Title: Triticum aestivum LOC123060790 (Eukaryotic translation initiation factor 3 subunit L)

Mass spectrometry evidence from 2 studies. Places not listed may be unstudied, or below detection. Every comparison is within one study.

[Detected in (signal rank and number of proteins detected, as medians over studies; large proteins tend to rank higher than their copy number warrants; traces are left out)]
leaf [no. 690 of 4100 (1 study)]
root [no. 1600 of 6100 (1 study)]

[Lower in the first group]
drought (20% PEG-6000, 8 days) vs control — leaves of hydroponically grown wheat seedlings (cultivar Leningradskaya 6) — 1.4x (n=3)